Title: Proteome of normal density neutrophils from the peripheral blood of people with glioblastoma (rows 1–250 of 5015)

Blood was taken from patients with glioblastoma, the most common malignant primary brain tumour in adults. Neutrophils were isolated immunomagnetically and then fractionated on a discontinuous Percoll gradient. This sample is the normal density fraction, which holds mostly mature neutrophils. Tumours can reprogram neutrophil production in the bone marrow, so circulating cells may differ from those of healthy people.

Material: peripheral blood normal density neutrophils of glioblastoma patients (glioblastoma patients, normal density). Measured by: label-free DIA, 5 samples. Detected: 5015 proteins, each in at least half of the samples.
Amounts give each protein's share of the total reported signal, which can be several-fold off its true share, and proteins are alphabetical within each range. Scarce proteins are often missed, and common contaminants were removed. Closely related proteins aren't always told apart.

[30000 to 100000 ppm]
ACTB (Actin, cytoplasmic 1); DEFA1 (Neutrophil defensin 1); LTF (Lactotransferrin); S100A8 (Protein S100-A8); S100A9 (Protein S100-A9).

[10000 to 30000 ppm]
CTSG (Cathepsin G); ELANE (Neutrophil elastase); H1-4 (Histone H1.4); H2AC11/H2AC12/H2AC14 (Histone H2A type 1); H2BC18 (Histone H2B type 2-F); H4C1 (Histone H4); MMP9 (Matrix metalloproteinase-9); MPO (Myeloperoxidase); MYH9 (Myosin-9); PRTN3 (Myeloblastin).

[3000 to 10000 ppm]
ACTN1 (Alpha-actinin-1); ALDOA (Fructose-bisphosphate aldolase A); ANXA1 (Annexin A1); ANXA3 (Annexin A3); ANXA6 (Annexin A6); ARHGDIB (Rho GDP-dissociation inhibitor 2); AZU1 (Azurocidin); CFL1 (Cofilin-1); CORO1A (Coronin-1A); ENO1 (Alpha-enolase); FLNA (Filamin-A); G6PD (Glucose-6-phosphate 1-dehydrogenase); GAPDH (Glyceraldehyde-3-phosphate dehydrogenase); GCA (Grancalcin); GPI (Glucose-6-phosphate isomerase); GSN (Gelsolin); H1-5 (Histone H1.5); H3C1 (Histone H3.1); HSPA1A/HSPA1B (Heat shock 70 kDa protein 1A); IQGAP1 (Ras GTPase-activating-like protein IQGAP1).
ITGAM (Integrin alpha-M); ITGB2 (Integrin beta-2); LCN2 (Neutrophil gelatinase-associated lipocalin); LCP1 (Plastin-2); LDHA (L-lactate dehydrogenase A chain); MNDA (Myeloid cell nuclear differentiation antigen); PGD (6-phosphogluconate dehydrogenase, decarboxylating); PGK1 (Phosphoglycerate kinase 1); PKM (Pyruvate kinase PKM); PPIA (Peptidyl-prolyl cis-trans isomerase A); RNASE3 (Eosinophil cationic protein); SERPINB1 (Leukocyte elastase inhibitor); TALDO1 (Transaldolase); TKT (Transketolase); VIM (Vimentin).

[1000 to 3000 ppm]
ACTBL2 (Beta-actin-like protein 2); ACTN4 (Alpha-actinin-4); ACTR2 (Actin-related protein 2); ACTR3 (Actin-related protein 3); ALB (Albumin); ANXA11 (Annexin A11); APMAP (Adipocyte plasma membrane-associated protein); ARF3/ARF1 (ADP-ribosylation factor 3); ARG1 (Arginase-1); ARPC1B (Actin-related protein 2/3 complex subunit 1B); ARPC2 (Actin-related protein 2/3 complex subunit 2); ARPC4 (Actin-related protein 2/3 complex subunit 4); BPI (Bactericidal permeability-increasing protein); BTK (Tyrosine-protein kinase BTK); CAMP (Cathelicidin antimicrobial peptide); CANX (Calnexin).
CAP1 (Adenylyl cyclase-associated protein 1); CAPN1 (Calpain-1 catalytic subunit); CAPZB (F-actin-capping protein subunit beta); CAT (Catalase); CHIT1 (Chitotriosidase-1); CLIC1 (Chloride intracellular channel protein 1); CLTC (Clathrin heavy chain 1); CUL5 (Cullin-5); CYRIB (CYFIP-related Rac1 interactor B); DYNC1H1 (Cytoplasmic dynein 1 heavy chain 1); DYSF (Dysferlin); EEF1A1 (Elongation factor 1-alpha 1); FERMT3 (Fermitin family homolog 3); GDI2 (Rab GDP dissociation inhibitor beta); GNAI2 (Guanine nucleotide-binding protein G(i) subunit alpha-2); GSTP1 (Glutathione S-transferase P).
H2BC11 (Histone H2B type 1-J); H3-7 (Histone H3-7); HK3 (Hexokinase-3); HMGB2 (High mobility group protein B2); HMGN2 (Non-histone chromosomal protein HMG-17); HNRNPA2B1 (Heterogeneous nuclear ribonucleoproteins A2/B1); HP (Haptoglobin); HSP90AB1 (Heat shock protein HSP 90-beta); HSPA5 (Endoplasmic reticulum chaperone BiP); HSPA8 (Heat shock cognate 71 kDa protein); HUWE1 (E3 ubiquitin-protein ligase HUWE1); LMNB1 (Lamin-B1); LTA4H (Leukotriene A-4 hydrolase); LYZ (Lysozyme C); MACROH2A1 (Core histone macro-H2A.1); MMP8 (Neutrophil collagenase).
MSN (Moesin); MYL12B/MYL12A (Myosin regulatory light chain 12B); MYO1F (Unconventional myosin-If); NAMPT (Nicotinamide phosphoribosyltransferase); NCF2 (Neutrophil cytosol factor 2); OLFM4 (Olfactomedin-4); P4HB (Protein disulfide-isomerase); PADI4 (Protein-arginine deiminase type-4); PDIA3 (Protein disulfide-isomerase A3); PFN1 (Profilin-1); PGAM1 (Phosphoglycerate mutase 1); PLEC (Plectin); PTPRC (Receptor-type tyrosine-protein phosphatase C); PYGL (Glycogen phosphorylase, liver form); RAB7A (Ras-related protein Rab-7a); RAC1 (Ras-related C3 botulinum toxin substrate 1).
RDX (Radixin); RHOA (Transforming protein RhoA); RPS27A (Ubiquitin-ribosomal protein eS31 fusion protein); SPTAN1 (Spectrin alpha chain, non-erythrocytic 1); SPTBN1 (Spectrin beta chain, non-erythrocytic 1); STOM (Stomatin); TLN1 (Talin-1); TPI1 (Triosephosphate isomerase); TPM4 (Tropomyosin alpha-4 chain); TUBA1B (Tubulin alpha-1B chain); TUBB4B (Tubulin beta-4B chain); VAT1 (Synaptic vesicle membrane protein VAT-1 homolog); VCL (Vinculin); WDR1 (WD repeat-containing protein 1); YWHAB (14-3-3 protein beta/alpha); YWHAZ (14-3-3 protein zeta/delta).

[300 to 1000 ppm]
ACLY (ATP-citrate synthase); ACSL1 (Long-chain-fatty-acid--CoA ligase 1); ACTR1B (Beta-centractin); ADSS2 (Adenylosuccinate synthetase isozyme 2); ALOX5 (Polyunsaturated fatty acid 5-lipoxygenase); ALOX5AP (Arachidonate 5-lipoxygenase-activating protein); ANXA4 (Annexin A4); ANXA5 (Annexin A5); APEX1 (DNA repair nuclease/redox regulator APEX1); ARHGDIA (Rho GDP-dissociation inhibitor 1); ARPC3 (Actin-related protein 2/3 complex subunit 3); ARPC5 (Actin-related protein 2/3 complex subunit 5); ATP5F1A (ATP synthase F(1) complex subunit alpha, mitochondrial); ATP5F1B (ATP synthase F(1) complex subunit beta, mitochondrial).
BASP1 (Brain acid soluble protein 1); CALR (Calreticulin); CAPG (Macrophage-capping protein); CAPZA1 (F-actin-capping protein subunit alpha-1); CAPZA2 (F-actin-capping protein subunit alpha-2); CCT8 (T-complex protein 1 subunit theta); CD177 (CD177 antigen); CD63 (CD63 antigen); CDA (Cytidine deaminase); CDC42 (Cell division control protein 42 homolog); CEACAM6 (Cell adhesion molecule CEACAM6); CEACAM8 (Cell adhesion molecule CEACAM8); CHI3L1 (Chitinase-3-like protein 1); CLC (Galectin-10).
COPA (Coatomer subunit alpha); COTL1 (Coactosin-like protein); CPNE3 (Copine-3); CYBA (Cytochrome b-245 light chain); CYBB (NADPH oxidase 2); DBNL (Drebrin-like protein); DDX39A (ATP-dependent RNA helicase DDX39A); DNAJC13 (DnaJ homolog subfamily C member 13); DNM2 (Dynamin-2); DOCK2 (Dedicator of cytokinesis protein 2); EEF1G (Elongation factor 1-gamma); EEF2 (Elongation factor 2); EFHD2 (EF-hand domain-containing protein D2); EHD1 (EH domain-containing protein 1).
EHD3 (EH domain-containing protein 3); ENO3 (Beta-enolase); ERP29 (Endoplasmic reticulum resident protein 29); FGR (Tyrosine-protein kinase Fgr); FKBP1A (Peptidyl-prolyl cis-trans isomerase FKBP1A); FLOT1 (Flotillin-1); FLOT2 (Flotillin-2); GANAB (Neutral alpha-glucosidase AB); GMFG (Glia maturation factor gamma); GNB2 (Guanine nucleotide-binding protein G(I)/G(S)/G(T) subunit beta-2); GSR (Glutathione reductase, mitochondrial); GSTO1 (Glutathione S-transferase omega-1); H2AZ1/H2AZ2 (Histone H2A.Z); HMGB1 (High mobility group protein B1).
HNRNPD (Heterogeneous nuclear ribonucleoprotein D0); HNRNPK (Heterogeneous nuclear ribonucleoprotein K); HNRNPM (Heterogeneous nuclear ribonucleoprotein M); HNRNPU (Heterogeneous nuclear ribonucleoprotein U); HP1BP3 (Heterochromatin protein 1-binding protein 3); HSP90AA1 (Heat shock protein HSP 90-alpha); HSP90B1 (Endoplasmin); ICAM3 (Intercellular adhesion molecule 3); IFI16 (Gamma-interferon-inducible protein 16); INTS1 (Integrator complex subunit 1); IQGAP2 (Ras GTPase-activating-like protein IQGAP2); ITGAX (Integrin alpha-X); LBR (Delta(14)-sterol reductase LBR); LDHB (L-lactate dehydrogenase B chain).
MDH1 (Malate dehydrogenase, cytoplasmic); MDH2 (Malate dehydrogenase, mitochondrial); MGAM (Maltase-glucoamylase); MTHFD1 (C-1-tetrahydrofolate synthase, cytoplasmic); MVP (Major vault protein); MYL6 (Myosin light polypeptide 6); NCF1 (Neutrophil cytosol factor 1); NCF4 (Neutrophil cytosol factor 4); NGLY1 (Peptide-N(4)-(N-acetyl-beta-glucosaminyl)asparagine amidase); NME2 (Nucleoside diphosphate kinase B); NPEPPS (Puromycin-sensitive aminopeptidase); OPA1 (Dynamin-like GTPase OPA1, mitochondrial); PADI2 (Protein-arginine deiminase type-2); PDCD6IP (Programmed cell death 6-interacting protein).
PGLYRP1 (Peptidoglycan recognition protein 1); PGM1 (Phosphoglucomutase-1); PLBD1 (Phospholipase B-like 1); PNP (Purine nucleoside phosphorylase); PPIB (Peptidyl-prolyl cis-trans isomerase B); PPIE (Peptidyl-prolyl cis-trans isomerase E); PPP3CA (Protein phosphatase 3 catalytic subunit alpha); PRDX5 (Peroxiredoxin-5, mitochondrial); PRDX6 (Peroxiredoxin-6); PRKCD (Protein kinase C delta type); PRKDC (DNA-dependent protein kinase catalytic subunit); PSME1 (Proteasome activator complex subunit 1); PTPN6 (Tyrosine-protein phosphatase non-receptor type 6); PTPRJ (Receptor-type tyrosine-protein phosphatase eta).
PYGB (Glycogen phosphorylase, brain form); RAB11B (Ras-related protein Rab-11B); RAB27A (Ras-related protein Rab-27A); RAC2 (Ras-related C3 botulinum toxin substrate 2); RAN (GTP-binding nuclear protein Ran); RAP1B (Ras-related protein Rap-1b); RHOG (Rho-related GTP-binding protein RhoG); RNASE2 (Non-secretory ribonuclease); S100A12 (Protein S100-A12); S100A4 (Protein S100-A4); SERPINA1 (Alpha-1-antitrypsin); SQOR (Sulfide:quinone oxidoreductase, mitochondrial); SYNE1 (Nesprin-1); TPM3 (Tropomyosin alpha-3 chain).
TUBB (Tubulin beta chain); TXN (Thioredoxin); UBA1 (Ubiquitin-like modifier-activating enzyme 1); UGP2 (UTP--glucose-1-phosphate uridylyltransferase); VCP (Transitional endoplasmic reticulum ATPase); WBP2 (WW domain-binding protein 2); XRCC6 (X-ray repair cross-complementing protein 6); YWHAE (14-3-3 protein epsilon).

Abundant granule and cytosolic proteins lead the ranking, including S100A8/A9, lactotransferrin, defensin 1, myeloperoxidase, cathepsin G, elastase and MMP9. Actin, myosin-9 and the integrin CD11b/CD18 (ITGAM, ITGB2) reflect the motile, adhesive character of these cells. Eosinophil cationic protein (RNASE3) is also detected, at much lower abundance.